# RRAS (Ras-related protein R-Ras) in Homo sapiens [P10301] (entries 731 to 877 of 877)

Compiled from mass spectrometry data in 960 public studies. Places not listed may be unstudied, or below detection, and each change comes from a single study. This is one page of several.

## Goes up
STARD7 shRNA knockdown vs control shRNA — human MCF7 breast cancer cells — 1.5× (n=3)
CD44 siRNA knockdown vs control — human MDA-MB-231 breast cancer cells — 1.3× (n=3)
palbociclib (7 days) vs DMSO, in serum-containing medium — human MDA-MB-231 breast cancer cells — 2.5× (n=2)
palbociclib (7 days) vs DMSO, serum-free medium for the last 24 h — human MDA-MB-231 breast cancer cells — 1.8× (n=3)
palbociclib (7 days) vs DMSO — serum-free culture medium of human MDA-MB-231 breast cancer cells — 1.4× (n=3)
MDA-MB-231 triple-negative breast cancer cells vs non-tumorigenic MCF-10A cells — human MDA-MB-231 breast cancer cells vs human MCF-10A breast epithelial cells — 5.7× (n=9)
radioresistant vs parental (radiosensitive) — human MDA-MB-231 triple-negative breast cancer cells — 2.3× (n=3)
formalin-fixed paraffin-embedded vs fresh frozen preservation — WHO grade I meningioma tumour tissue from patients — 1.6× (n=8)
TGF-beta (24 h) vs unstimulated — human NCI-H1975 lung carcinoma cells — 1.5× (n=3)
DOT1L inhibitor plus EZH2 inhibitor vs DMSO — human OCI-Ly18 diffuse large B cell lymphoma cells — 6.3× (n=4)
EZH2 inhibitor vs DMSO — human OCI-Ly8 diffuse large B cell lymphoma cells — 1.6× (n=4)
wheldone (1 µM, 24 h) vs DMSO — human OVCAR3 ovarian cancer cells — 1.5× (n=3)
pancreatic ductal adenocarcinoma vs normal — formalin-fixed paraffin-embedded pancreas tissue from people — 2.2× (n=9)
day 59 duct-like organoids vs day 13 pancreatic progenitors — pancreatic cells differentiated in vitro from human embryonic stem cell line HUES8 — 2.5× (n=3)
500 nM brequinar (7 days) vs DMSO — human PaTu-8902 pancreatic cancer cells — 1.8× (n=3)
5 uM brequinar (7 days) vs DMSO — human PaTu-8902 pancreatic cancer cells — 1.5× (n=3)
PC3 prostate cancer cells vs benign RWPE-1 cells, both in MEM — human PC3 prostate cancer cells vs human RWPE-1 benign prostate epithelial cells — 2.3× (n=3)
compound T (48 h) vs DMSO — human PC3 cells — 1.6× (n=3)
palbociclib 6 days vs 2 days — human RPE1 cells arrested in G1 with palbociclib — 1.3× (n=3)
CTCF degradation by IAA (48 h) vs untreated — human SEM B-cell acute lymphoblastic leukemia cells carrying an auxin-inducible degron on CTCF — 1.5× (n=3)
heterozygous USP7 knockout vs wild type, differentiated — human SH-SY5Y neuroblastoma cells — 1.7× (n=3)
FT671 vs DMSO, undifferentiated — human SH-SY5Y neuroblastoma cells — 4.4× (n=3)
retinoic acid in 10% FBS for 6 days vs undifferentiated — human SH-SY5Y neuroblastoma cells — 3× (n=3)
retinoic acid then retinoic acid plus TPA in 10% FBS for 6 days vs undifferentiated — human SH-SY5Y neuroblastoma cells — 2.3× (n=3)
retinoic acid in 3% FBS for 6 days vs undifferentiated — human SH-SY5Y neuroblastoma cells — 1.8× (n=3)
retinoic acid then retinoic acid plus TPA in 3% FBS for 6 days vs undifferentiated — human SH-SY5Y neuroblastoma cells — 1.7× (n=3)
differentiation for 10 days vs undifferentiated, wild type — human SH-SY5Y neuroblastoma cells — 1.8× (n=3)
2 days after wounding vs 1 day after wounding — full-thickness skin biopsies from leg wounds of healthy older adults — 1.5× (n=14)
500 nM decitabine vs untreated — human SKOV3-IP1 ovarian cancer cells — 1.9× (n=3)
leiomyosarcoma vs undifferentiated pleomorphic sarcoma — formalin-fixed paraffin-embedded soft tissue sarcoma tumours from patients — 1.9× (n=10)
hypoxia vs normoxia, both at pH 6.4 — human SW1222 colorectal cancer cells — 1.9× (n=3)
acidic pH 6.4 vs pH 7.4, both in hypoxia — human SW1222 colorectal cancer cells — 1.6× (n=3)
PMA-differentiated M0 macrophages vs undifferentiated THP-1 monocytes — PMA-differentiated human THP-1 macrophages vs human THP-1 cells — 3.6× (n=3)
DON vs untreated — human U1 promonocytic cells latently infected with HIV-1 — 1.4× (n=3)
DON plus prostratin vs untreated — human U1 promonocytic cells latently infected with HIV-1 — 1.4× (n=3)
CPSF6 knockdown vs non-silencing control, both at 37 °C — human U-2 OS osteosarcoma cells — 1.6× (n=4)
CPSF6 knockdown vs non-silencing control, both at 39 °C — human U-2 OS osteosarcoma cells — 1.6× (n=4)
DON plus prostratin vs untreated — human U937 promonocytic cells — 1.5× (n=3)
1 nM R1881 for 28 h vs DMSO — human VCaP prostate cancer cells after 2 days in hormone-deprived medium — 1.8× (n=3)
aging vs control — human WI-38 fibroblast cells — 2×

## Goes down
22Rv1 prostate cancer cells vs benign RWPE-1 cells, both in MEM — human 22Rv1 prostate cancer cells vs human RWPE-1 benign prostate epithelial cells — 10× (n=3)
adrenocortical tumour vs normal adrenal tissue — adrenal gland tissue from children — 3.6× (n=32)
SARS-CoV-2 infection vs mock — primary human brain astrocytes cultured from healthy cortical tissue — 1.4× (n=3)
EBV infection (2 days) vs uninfected — primary B cells isolated from human peripheral blood and cultured — 1.7× (n=3)
EBV infection (4 days) vs uninfected — primary B cells isolated from human peripheral blood and cultured — 1.8× (n=3)
EBV infection (7 days) vs uninfected — primary B cells isolated from human peripheral blood and cultured — 1.8× (n=3)
triple-negative breast tumor vs matched adjacent non-tumor tissue — surgically resected breast tissue from patients with triple-negative breast cancer — 3.5× (n=9)
development group (neonates and infants) vs children and adults — brain microvessels isolated from post-mortem human cortex — 3× (n=10)
colon tumour vs non-tumour mucosa — extracellular vesicles isolated from the interstitium of human colon tissue — 2.8× (n=10)
primary colorectal cancer tumour vs normal colon tissue — formalin-fixed paraffin-embedded tissue from colorectal cancer patients — 2× (n=16)
primary colorectal carcinoma vs normal adjacent mucosa — colon tissue of patients with metastatic colorectal cancer — 5.9× (n=4)
colorectal cancer tumor vs adjacent normal tissue — colon tissue from colorectal cancer patients — 1.9× (n=45)
colorectal adenocarcinoma vs matched benign colonic mucosa — colorectal adenocarcinoma tissue of colorectal cancer patients vs colonic mucosa of colorectal cancer patients — 1.5× (n=15)
chronic heat stress 39 °C for 1 day vs 37 °C, wild type — human HEK293T cells — 3× (n=3)
miR-34a vs negative control siRNA — human HEK293T cells — 1.4× (n=5)
abasic-modified miR-34a vs negative control siRNA — human HEK293T cells — 1.4× (n=5)
MARCHF6 knockout vs non-targeting control — human HEK293T cells — 1.4× (n=3)
HCMV infection (72 h) vs mock, in wild-type cells — human HFF-1 foreskin fibroblasts — 2× (n=4)
HCMV infection (72 h) vs mock, in ZAP knockout cells — human HFF-1 foreskin fibroblasts — 1.6× (n=4)
day 6 vs day 0 of neuronal differentiation — H9 human embryonic stem cells differentiating into induced neurons by NGN2 induction — 1.5× (n=2)
day 8 vs day 0 of neuronal differentiation — H9 human embryonic stem cells differentiating into induced neurons by NGN2 induction — 2× (n=2)
day 10 vs day 0 of neuronal differentiation — H9 human embryonic stem cells differentiating into induced neurons by NGN2 induction — 1.7× (n=2)
day 12 vs day 0 of neuronal differentiation — H9 human embryonic stem cells differentiating into induced neurons by NGN2 induction — 1.3× (n=2)
iPSC 201B7 vs parental dermal fibroblasts — human induced pluripotent stem cells 201B7 vs human dermal fibroblasts HDF1388 in culture — 11× (n=3)
aneurysm tissue without thrombus vs control aorta — infrarenal abdominal aorta tissue from human adults — 4.7× (n=5)
day 7 of differentiation vs day 0 iPSCs — human Ff-I01 iPSCs differentiated into hepatocyte-like cells in 2D culture — 1.5× (n=3)
day 9 of differentiation vs day 0 iPSCs — human Ff-I01 iPSCs differentiated into hepatocyte-like cells in 2D culture — 2× (n=3)
day 11 of differentiation vs day 0 iPSCs — human Ff-I01 iPSCs differentiated into hepatocyte-like cells in 2D culture — 2.8× (n=3)
day 13 of differentiation vs day 0 iPSCs — human Ff-I01 iPSCs differentiated into hepatocyte-like cells in 2D culture — 2.5× (n=3)
chromophobe renal cell carcinoma tumour vs adjacent healthy kidney tissue — adjacent non-tumour kidney tissue from patients with chromophobe renal cell carcinoma — 2.7× (n=10)
LNCaP prostate cancer cells vs benign RWPE-1 cells, both in MEM — human LNCaP prostate cancer cells vs human RWPE-1 benign prostate epithelial cells — 2.2× (n=3)
lung adenocarcinoma vs matched adjacent normal lung — surgically resected lung tissue from lung adenocarcinoma patients — 3× (n=22)
CL1-5 cell line vs CL1-0 cell line — membrane proteins from human lung adenocarcinoma cell lines — 1.6× (n=3)
large cell neuroendocrine carcinoma vs adenocarcinoma — early-stage non-small cell lung cancer tumours — 1.4× (n=10)
squamous cell carcinoma vs adenocarcinoma — primary non-small cell lung tumours from patients — 1.7× (n=24)
IGF1 supplementation vs none, day 3 of differentiation — primary human myotubes differentiated in culture from skeletal muscle myoblasts in serum-free medium — 1.5× (n=4)
long-term zinc treatment vs untreated — human PC-3 prostate cancer cells — 1.7× (n=3)
doxycycline-induced EWSR1-FLI1 knockdown vs untreated — human RD-ES Ewing sarcoma cells with doxycycline-inducible EWSR1-FLI1 shRNA — 1.8× (n=3)
rosiglitazone vs DMSO (8 days) — in vitro differentiated human SGBS adipocytes — 1.5× (n=3)
periprosthetic joint infection vs non-infectious arthroplasty failure — sonicate fluid from arthroplasty components removed at revision surgery from people — 3× (n=24)
SW620 vs SW480 cells — human SW620 colorectal adenocarcinoma cells vs human SW480 colorectal adenocarcinoma cells — 1.4× (n=3)
IFN-γ (24 h) vs untreated control at 24 h — human U-2 OS osteosarcoma cells — 1.9× (n=3)
recipients 1 year after transplantation vs donors before transplantation — urine of people in living kidney transplantation — 2.4× (n=4)
reconditioning with whole blood vs decellularized — tissue-engineered human veins — 1.4× (n=15)

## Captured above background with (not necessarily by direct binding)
HA-SARS-CoV-2 ORF3 pull-down vs control pull-down — anti-HA pull-downs from human A549 cells expressing HA-tagged viral proteins — 3.2× (n=4)
CD9-TurboID vs cytosolic TurboID, 240 min biotin — streptavidin pull-downs of biotinylated proteins from CD9-knockout human A549 lung epithelial cells — 2.9× (n=3)
extracellular vesicles vs conditioned medium — extracellular vesicles from primary human dermal fibroblasts cultured in serum-free medium vs conditioned medium of primary human dermal fibroblasts cultured in serum-free medium — quantified only in DF vesicles (n=3)
wild-type envelope pull-down vs control pull-down — anti-FLAG pull-downs from human HaCaT keratinocytes expressing FLAG-tagged dengue virus envelope protein — 5.5× (n=3)
E273T envelope pull-down vs control pull-down — anti-FLAG pull-downs from human HaCaT keratinocytes expressing FLAG-tagged dengue virus envelope protein — 10× (n=3)
with hydroxylamine vs without hydroxylamine — acyl-biotin exchange pull-downs from human HEK293T cells — quantified only in with hydroxylamine (n=2)
wild-type envelope pull-down vs control pull-down — anti-FLAG pull-downs from human Huh7 cells expressing FLAG-tagged dengue virus envelope protein — 15× (n=3)
E273T envelope pull-down vs control pull-down — anti-FLAG pull-downs from human Huh7 cells expressing FLAG-tagged dengue virus envelope protein — 9.3× (n=3)
hydroxylamine-treated vs no-hydroxylamine control, oleic acid-treated cells — acyl-biotin exchange pull-downs from human umbilical vein endothelial cells (HUVEC) — quantified only in OA +HA (n=2)
probe-labelled vs no-probe control, in normal tumor-adjacent tissue — normal tumor-adjacent lung tissue of non-small cell lung cancer patients — quantified only in NTA probe (n=10)

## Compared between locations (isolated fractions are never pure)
primary adipocytes vs stromal vascular fraction — Homo sapiens — 3.6× higher (n=7)
blood outgrowth endothelial cells vs umbilical vein endothelial cells, both untreated — Homo sapiens — 2.2× higher (n=3)
density fraction 4 (endo-lysosomal-enriched EVs) vs fraction 1 (plasma membrane-enriched EVs) — extracellular vesicles isolated by density gradient from postmortem brain tissue of individuals with Alzheimer's disease — 1.6× lower (n=8)
density fraction 7 (mitochondria-enriched EVs) vs fraction 4 (endo-lysosomal-enriched EVs) — extracellular vesicles isolated by density gradient from postmortem brain tissue of individuals with Alzheimer's disease — 2.3× lower (n=8)
density fraction 8 vs fraction 1 — extracellular vesicles isolated by density gradient from postmortem brain tissue of individuals with Alzheimer's disease — 6× lower (n=5)
immune-enriched vs tumor-enriched cellular neighborhood — archival FFPE triple-negative breast cancer tissue, laser-microdissected cellular neighborhoods — 1.7× higher (n=4)
P1 subpopulation vs unfractionated bulk sEVs — Homo sapiens cardiac progenitor cells extracellular vesicles — 2.3× higher (n=4)
P1 vs P2 subpopulation — small extracellular vesicles from human cardiac progenitor cell cultures, SEC-separated — 1.8× higher (n=4)
P3 vs P2 subpopulation — small extracellular vesicles from human cardiac progenitor cell cultures, SEC-separated — 1.8× lower (n=4)
membrane/organelle fraction vs cytosol, resting cells — Homo sapiens CD4+ T cells — 3.3× higher (n=3)
artery vs adjacent parenchyma, non-demented control — Homo sapiens — quantified only in Control artery (n=4)
isolated cerebral vessels vs bulk cortical tissue — cortical brain tissue of healthy adult humans — 11× higher (n=4)
exomeres vs extracellular vesicle pellet, 2D culture — conditioned medium of human DiFi colorectal cancer cells — quantified only in EV pellet 2D (n=3)
supermeres vs extracellular vesicle pellet, 2D culture — conditioned medium of human DiFi colorectal cancer cells — quantified only in EV pellet 2D (n=3)
non-vesicular fraction vs small EVs — conditioned medium of human DiFi colorectal cancer cells grown in a 3D hollow-fiber bioreactor — quantified only in Small EVs (n=4)
embryonic stem cells vs foreskin fibroblasts — Homo sapiens — 5.4× lower (n=3)
epithelium overlying fibroblastic foci vs IPF alveoli — laser-capture microdissected formalin-fixed lung tissue from humans — 3.3× lower (n=11)
FOXJ1-positive vs FOXJ1-negative epithelium — laser-microdissected epithelial cells from human fallopian tube lesions and high-grade serous carcinoma — 1.9× lower (n=25)
fibroblasts vs embryonic stem cells — Homo sapiens — 5.7× higher (n=3)
fibroblastic focus vs adjacent alveoli — Homo sapiens — 2.7× lower (n=6)
fibroblastic foci vs IPF alveoli — laser-capture microdissected formalin-fixed lung tissue from humans — 1.6× higher (n=12)
fibroblasts vs iPSCs — Homo sapiens — 8.6× higher (n=3)
foreskin fibroblasts vs H9 embryonic stem cells — Homo sapiens — 2.6× higher (n=3)
foreskin fibroblasts vs HS980 embryonic stem cells — Homo sapiens — 2.2× higher (n=3)
tumor cell regions vs cancer-associated fibroblast regions — Homo sapiens — 5.2× lower (n=3)
plasma membrane vs crude membrane in HBMEC/ciB cells — Homo sapiens HBMEC/ciB cells — 1.8× higher (n=3)
plasma membrane vs crude membrane in hCMEC/D3 cells — Homo sapiens hCMEC/D3 cells — 1.7× higher (n=3)
immortalized HCMEC/D3 cells vs primary HBMVEC — Homo sapiens — 2× lower (n=3)
HCT116 vs HCT15 cells, both with BSA vehicle — Homo sapiens — 1.7× higher (n=6)
hepatic stellate cells vs hepatocytes — Homo sapiens — 46× higher (n=3)
HepG2 cells vs PH5CH hepatocytes — Homo sapiens — 2.2× lower (n=3)
HLE cells vs PH5CH hepatocytes — Homo sapiens — 2.4× higher (n=3)
HUVECs vs iPSCs — Homo sapiens — 6× higher (n=3)
30,000 g pellet vs 10,000 g pellet — extracellular vesicles from conditioned medium of human Jurkat cells — 2.2× higher (n=3)
100,000 g pellet vs 10,000 g pellet — extracellular vesicles from conditioned medium of human Jurkat cells — 3.4× higher (n=3)
KURAMOCHI vs OVSAHO cells — Homo sapiens — 2.4× higher (n=6)
liver sinusoidal endothelial cells vs hepatocytes — Homo sapiens — 26× higher (n=3)
blood vessels vs alveoli — laser-microdissected formalin-fixed paraffin-embedded lung sections from people with idiopathic pulmonary fibrosis — 3.1× higher (n=3)
MoVes vs small EVs — extracellular vesicles from human MDA-MB-231 breast cancer cells — 1.8× lower (n=3)
MDA-MB-453 exosomes vs MCF7 exosomes — Homo sapiens extracellular vesicles — 3.7× lower (n=4)
extracellular vesicle fraction vs soluble factor fraction — serum-free conditioned medium of human MRC5 lung fibroblasts — 180× higher (n=5)
islets vs exocrine tissue, non-pregnant — Homo sapiens — 1.6× lower (n=6)
stroma vs tumor epithelium — Homo sapiens — 2.3× higher (n=15)
tumor cell compartment vs stroma compartment, primary tumor — Homo sapiens — quantified only in Primary stroma (n=12)
subacromial bursa vs supraspinatus tendon — Homo sapiens — 1.6× higher (n=7)
small extracellular vesicles vs cell lysate — human SW620 colorectal cancer cells — quantified only in SW620 sEV (n=3)
large extracellular vesicles vs cell lysate — human SW620 colorectal cancer cells — quantified only in SW620 lEV (n=3)
small membrane-bound remnants vs cell lysate — human SW620 colorectal cancer cells — quantified only in SW620 sMB-R (n=3)
extracellular vesicles vs whole cell lysate — Homo sapiens trophectoderm stem cells — 22× higher (n=6)
whole adipose tissue vs stromal vascular fraction — Homo sapiens — 2.8× higher (n=7)

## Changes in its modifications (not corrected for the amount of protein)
S201 phosphorylation (P10301): 10% serum (10 min) vs untreated — human cardiac myocytes (HCM) in culture — 1.9× higher (n=4)
S201 phosphorylation (P10301): DYRK1A(WT)-SFB overexpression vs parental — human RPE-1 retinal pigment epithelial cells — 1.4× higher (n=4)
S201 phosphorylation (P10301): kinase-dead DYRK1A(K188R)-SFB vs wild-type DYRK1A-SFB overexpression — human RPE-1 retinal pigment epithelial cells — 1.5× lower (n=4)